**Slc25a51, Solute carrier family 25 member 51 in Mesocricetus auratus**

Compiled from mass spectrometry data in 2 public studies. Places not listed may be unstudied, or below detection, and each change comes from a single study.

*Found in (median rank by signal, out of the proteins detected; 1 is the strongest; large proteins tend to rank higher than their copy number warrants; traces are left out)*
- inferior colliculus | rank 2500 of 5000 (1 study)
- BHK-21 cells | rank 4400 of 7000 (1 study)

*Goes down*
- hamster BHK-21 fibroblast cells; 4 °C cold exposure vs 37 °C: 1.3× (n=4)